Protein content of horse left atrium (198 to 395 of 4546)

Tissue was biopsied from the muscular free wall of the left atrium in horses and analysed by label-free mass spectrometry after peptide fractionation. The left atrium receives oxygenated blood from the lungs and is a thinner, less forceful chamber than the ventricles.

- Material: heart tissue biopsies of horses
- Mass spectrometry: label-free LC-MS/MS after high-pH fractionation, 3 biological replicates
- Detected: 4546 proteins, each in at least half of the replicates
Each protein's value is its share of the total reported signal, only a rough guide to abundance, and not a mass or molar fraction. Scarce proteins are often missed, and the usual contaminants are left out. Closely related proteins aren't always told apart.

rank	gene name	protein name	abundance (%)
198	UQCRFS1	ubiquinol-cytochrome c reductase, Rieske iron-sulfur polypeptide 1	0.12
199	ATP5J	ATP synthase, H+ transporting, mitochondrial Fo complex, subunit F6	0.12
200	ENSECAG00000007371	Uncharacterized protein	0.12
201	CP	Uncharacterized protein	0.12
202	CDH13	Equus caballus cadherin 13, H-cadherin (heart) (CDH13), mRNA.	0.12
203	CHCHD3	coiled-coil-helix-coiled-coil-helix domain containing 3	0.12
204	COX5A	cytochrome c oxidase subunit Va	0.11
205	CAMK2D	calcium/calmodulin-dependent protein kinase II delta	0.11
206	OPA1	optic atrophy 1 (autosomal dominant)	0.11
207	NPEPPS	aminopeptidase puromycin sensitive	0.11
208	NME2	NME1-NME2 readthrough	0.11
209	CISD1	CDGSH iron sulfur domain-containing protein-like protein	0.11
210	UBA1	ubiquitin-like modifier activating enzyme 1	0.11
211	RTN4	reticulon 4	0.11
212	AHSG	alpha-2-HS-glycoprotein	0.11
213	NDUFA6	NADH dehydrogenase (ubiquinone) 1 alpha subcomplex, 6, 14kDa	0.11
214	CAST	calpastatin	0.11
215	ETFDH	electron-transferring-flavoprotein dehydrogenase	0.11
216	NDUFA13	Uncharacterized protein	0.11
217	SLMAP	sarcolemma associated protein	0.11
218	HRG	histidine-rich glycoprotein	0.11
219	PGFS	Equus caballus prostaglandin F synthase (PGFS), mRNA.	0.11
220	HSPB6	heat shock protein, alpha-crystallin-related, B6	0.1
221	LAP3	leucine aminopeptidase 3	0.1
222	GSTA1	Uncharacterized protein	0.1
223	CFL1	cofilin 1 (non-muscle)	0.1
224	FGG	fibrinogen gamma chain	0.1
225	ECH1	enoyl CoA hydratase 1, peroxisomal	0.1
226	FABP4	fatty acid binding protein 4, adipocyte	0.1
227	AK3	adenylate kinase 3	0.1
228	ENSECAG00000012754	Uncharacterized protein	0.1
229	GPD1	glycerol-3-phosphate dehydrogenase 1 (soluble)	0.1
230	AK2	adenylate kinase 2	0.1
231	NDUFS8	NADH dehydrogenase (ubiquinone) Fe-S protein 8, 23kDa (NADH-coenzyme Q reductase)	0.1
232	WARS	tryptophanyl-tRNA synthetase	0.1
233	PHB	prohibitin	0.1
234	HIBADH	3-hydroxyisobutyrate dehydrogenase	0.1
235	BDH1	3-hydroxybutyrate dehydrogenase, type 1	0.099
236	NDUFB4	NADH dehydrogenase (ubiquinone) 1 beta subcomplex, 4, 15kDa	0.099
237	ENSECAG00000022042	Purine nucleoside phosphorylase	0.099
238	ENSECAG00000025162	Uncharacterized protein	0.098
239	LDHD	lactate dehydrogenase D	0.098
240	NDUFB9	NADH dehydrogenase (ubiquinone) 1 beta subcomplex, 9, 22kDa	0.097
241	ENSECAG00000014853	Uncharacterized protein	0.097
242	PDIA3	protein disulfide isomerase family A, member 3	0.096
243	BLVRB	biliverdin reductase B (flavin reductase (NADPH))	0.096
244	TUBA1A	tubulin, alpha 1a	0.096
245	MYL3	myosin, light chain 3, alkali	0.096
246	TPM3	tropomyosin 3	0.096
247	HINT1	histidine triad nucleotide binding protein 1	0.095
248	REEP5	receptor accessory protein 5	0.094
249	DCN	Decorin	0.094
250	HIBCH	3-hydroxyisobutyryl-CoA hydrolase	0.094
251	ALDH3A2	aldehyde dehydrogenase 3 family, member A2	0.094
252	SPI2	Equus caballus alpha-1-antitrypsin (SPI2), mRNA.	0.092
253	MT-CO2	Cytochrome c oxidase subunit 2	0.092
254	STIP1	stress-induced phosphoprotein 1	0.092
255	WDR1	WD repeat domain 1	0.09
256	ALDH7A1	aldehyde dehydrogenase 7 family, member A1	0.09
257	ACSS1	acyl-CoA synthetase short-chain family member 1	0.09
258	MAP4	microtubule-associated protein 4	0.089
259	NDUFA2	NADH dehydrogenase (ubiquinone) 1 alpha subcomplex, 2, 8kDa	0.089
260	TMSB4X	Equus caballus thymosin beta 4, X-linked (TMSB4X), mRNA.	0.089
261	IVD	isovaleryl-CoA dehydrogenase	0.087
262	FABP5	fatty acid binding protein 5 (psoriasis-associated)	0.086
263	HSPG2	heparan sulfate proteoglycan 2	0.086
264	OXCT1	Succinyl-CoA:3-ketoacid-coenzyme A transferase	0.085
265	ENSECAG00000021086	D-dopachrome tautomerase	0.085
266	FGB	fibrinogen beta chain	0.085
267	ENSECAG00000009474	Uncharacterized protein	0.085
268	ENSECAG00000024946	Uncharacterized protein	0.085
269	ANXA1	Annexin A1	0.084
270	HSDL2	hydroxysteroid dehydrogenase like 2	0.083
271	NDUFA8	NADH dehydrogenase (ubiquinone) 1 alpha subcomplex, 8, 19kDa	0.082
272	TNNI3	troponin I type 3 (cardiac)	0.082
273	PCMT1	protein-L-isoaspartate (D-aspartate) O-methyltransferase	0.082
274	ENSECAG00000007886	Histone H4	0.082
275	PRDX5	peroxiredoxin 5	0.081
276	COL6A2	collagen, type VI, alpha 2	0.081
277	LAMA2	laminin, alpha 2	0.081
278	COL6A1	collagen, type VI, alpha 1	0.081
279	GC	group-specific component (vitamin D binding protein)	0.081
280	GLO1	glyoxalase I	0.08
281	ESD	esterase D	0.079
282	ITIH1	inter-alpha-trypsin inhibitor heavy chain 1	0.079
283	COQ8A	aarF domain containing kinase 3	0.079
284	APOA2	apolipoprotein A-II	0.078
285	CA1	carbonic anhydrase I	0.077
286	NDUFS4	NADH dehydrogenase (ubiquinone) Fe-S protein 4, 18kDa (NADH-coenzyme Q reductase)	0.077
287	NDUFA12	NADH dehydrogenase (ubiquinone) 1 alpha subcomplex, 12	0.077
288	ENSECAG00000015109	Uncharacterized protein	0.076
289	LUM	Equus caballus lumican (LUM), mRNA.	0.076
290	PPP2R1A	protein phosphatase 2, regulatory subunit A, alpha	0.076
291	NDUFS5	NADH dehydrogenase (ubiquinone) Fe-S protein 5, 15kDa (NADH-coenzyme Q reductase)	0.076
292	CCT8	chaperonin containing TCP1, subunit 8 (theta)	0.075
293	ARHGDIA	Rho GDP dissociation inhibitor (GDI) alpha	0.075
294	ENSECAG00000004973	Uncharacterized protein	0.075
295	COX6A2	cytochrome c oxidase subunit VIa polypeptide 2	0.075
296	GPD1L	glycerol-3-phosphate dehydrogenase 1-like	0.075
297	CCT5	T-complex protein 1 subunit epsilon-like protein	0.075
298	ENSECAG00000016673	Uncharacterized protein	0.074
299	ANXA7	annexin A7	0.074
300	PLEC	plectin	0.074
301	NDUFS6	NADH dehydrogenase (ubiquinone) Fe-S protein 6, 13kDa (NADH-coenzyme Q reductase)	0.074
302	HNRNPA2B1	heterogeneous nuclear ribonucleoprotein A2/B1	0.074
303	FHL2	four and a half LIM domains 2	0.073
304	ENSECAG00000005220	Uncharacterized protein	0.073
305	GSN	gelsolin	0.073
306	LGALS1	lectin, galactoside-binding, soluble, 1	0.072
307	DHRS11	dehydrogenase/reductase (SDR family) member 11	0.072
308	TNNC1	troponin C type 1 (slow)	0.072
309	ANK3	ankyrin 3, node of Ranvier (ankyrin G)	0.072
310	CCT3	chaperonin containing TCP1, subunit 3 (gamma)	0.071
311	TNNT2	troponin T type 2 (cardiac)	0.071
312	DBI	diazepam binding inhibitor (GABA receptor modulator, acyl-CoA binding protein)	0.071
313	TAGLN	Equus caballus transgelin (TAGLN), mRNA.	0.071
314	TGM2	transglutaminase 2	0.069
315	AOX1	Uncharacterized protein	0.069
316	ANXA3	annexin A3	0.069
317	MRPS36	mitochondrial ribosomal protein S36	0.069
318	CFL2	cofilin 2 (muscle)	0.069
319	HINT2	histidine triad nucleotide binding protein 2	0.069
320	CA2	carbonic anhydrase II	0.068
321	CANX	calnexin	0.068
322	EPB41L3	erythrocyte membrane protein band 4.1-like 3	0.068
323	CAV1	Equus caballus caveolin 1, caveolae protein, 22kDa (CAV1), mRNA.	0.068
324	NDUFS7	NADH dehydrogenase (ubiquinone) Fe-S protein 7, 20kDa (NADH-coenzyme Q reductase)	0.068
325	CYB5R3	cytochrome b5 reductase 3	0.068
326	AFG3L2	AFG3-like AAA ATPase 2	0.067
327	NDUFA4	NDUFA4, mitochondrial complex associated	0.067
328	CLYBL	citrate lyase beta like	0.067
329	CCT2	chaperonin containing TCP1, subunit 2 (beta)	0.066
330	P4HB	prolyl 4-hydroxylase, beta polypeptide	0.066
331	PRKACB	protein kinase, cAMP-dependent, catalytic, beta	0.066
332	TXN	Equus caballus thioredoxin (TXN), mRNA.	0.065
333	OBSCN	obscurin, cytoskeletal calmodulin and titin-interacting RhoGEF	0.065
334	EEF1A1	Equus caballus eukaryotic translation elongation factor 1 alpha 1 (EEF1A1), mRNA.	0.064
335	MLIP	muscular LMNA-interacting protein	0.064
336	SLC25A11	solute carrier family 25 (mitochondrial carrier	0.063
337	ALDH9A1	aldehyde dehydrogenase 9 family, member A1	0.062
338	COX7A1	cytochrome c oxidase subunit VIIa polypeptide 1 (muscle)	0.062
339	ALDH4A1	aldehyde dehydrogenase 4 family, member A1	0.062
340	LAMC1	Uncharacterized protein	0.061
341	TCP1	T-complex protein 1 subunit alpha	0.061
342	CCT6A	chaperonin containing TCP1, subunit 6A (zeta 1)	0.061
343	ME3	malic enzyme 3, NADP(+)-dependent, mitochondrial	0.061
344	CCT4	chaperonin containing TCP1, subunit 4 (delta)	0.061
345	PRELP	proline/arginine-rich end leucine-rich repeat protein	0.061
346	GSTA4	glutathione S-transferase alpha 4	0.06
347	ST13	Hsc70-interacting protein-like protein	0.06
348	CLTC	Uncharacterized protein	0.059
349	MAOB	Equus caballus monoamine oxidase B (MAOB), mRNA.	0.059
350	PDCD6IP	programmed cell death 6 interacting protein	0.058
351	TNS1	tensin 1	0.058
352	NDRG2	NDRG family member 2	0.058
353	EIF5A	Uncharacterized protein	0.058
354	ACSF2	acyl-CoA synthetase family member 2	0.058
355	DSP	desmoplakin	0.057
356	HSP90AB1	Equus caballus heat shock protein 90kDa alpha (cytosolic), class B member 1 (HSP90AB1), mRNA.	0.057
357	IGHM	immunoglobulin heavy constant mu	0.057
358	UBE2N	ubiquitin-conjugating enzyme E2N	0.057
359	PRKAR1A	Uncharacterized protein	0.056
360	PFKP	phosphofructokinase, platelet	0.056
361	LONP1	lon peptidase 1, mitochondrial	0.056
362	GSTO1	glutathione S-transferase omega 1	0.056
363	HMGB1	Equus caballus high mobility group box 1 (HMGB1), mRNA.	0.055
364	KTN1	kinectin 1 (kinesin receptor)	0.055
365	ENSECAG00000020551	Adenosylhomocysteinase	0.054
366	ATIC	5-aminoimidazole-4-carboxamide ribonucleotide formyltransferase/IMP cyclohydrolase	0.054
367	HNRNPK	heterogeneous nuclear ribonucleoprotein K	0.054
368	FETUB	fetuin B	0.053
369	IGKC	Uncharacterized protein	0.053
370	GYG1	glycogenin 1	0.053
371	EEF1G	Equus caballus eukaryotic translation elongation factor 1 gamma (EEF1G), mRNA.	0.053
372	DPYSL3	dihydropyrimidinase-like 3	0.053
373	ATP1B1	ATPase, Na+/K+ transporting, beta 1 polypeptide	0.053
374	YWHAG	tyrosine 3-monooxygenase/tryptophan 5-monooxygenase activation protein, gamma	0.052
375	PPA2	pyrophosphatase (inorganic) 2	0.052
376	ENSECAG00000022694	Uncharacterized protein	0.052
377	CMYA5	cardiomyopathy associated 5	0.052
378	LRPPRC	leucine-rich pentatricopeptide repeat containing	0.052
379	OLA1	Obg-like ATPase 1	0.052
380	ENSECAG00000019269	Uncharacterized protein	0.052
381	AK1	adenylate kinase 1	0.051
382	TUBB4A	tubulin, beta 4A class IVa	0.051
383	APOOL	apolipoprotein O-like	0.051
384	HSPB7	heat shock 27kDa protein family, member 7 (cardiovascular)	0.051
385	ACO1	aconitase 1, soluble	0.051
386	ITIH2	inter-alpha-trypsin inhibitor heavy chain 2	0.05
387	ENSECAG00000010039	Uncharacterized protein	0.05
388	CCT7	chaperonin containing TCP1, subunit 7 (eta)	0.05
389	HIST1H2BI	histone cluster 1, H2be	0.05
390	IARS2	isoleucyl-tRNA synthetase 2, mitochondrial	0.05
391	PACSIN3	protein kinase C and casein kinase substrate in neurons 3	0.05
392	NDUFB5	NADH dehydrogenase (ubiquinone) 1 beta subcomplex, 5, 16kDa	0.05
393	YWHAB	tyrosine 3-monooxygenase/tryptophan 5-monooxygenase activation protein, beta	0.05
394	RPS3A	ribosomal protein S3A	0.049
395	UNC45B	unc-45 homolog B (C. elegans)	0.049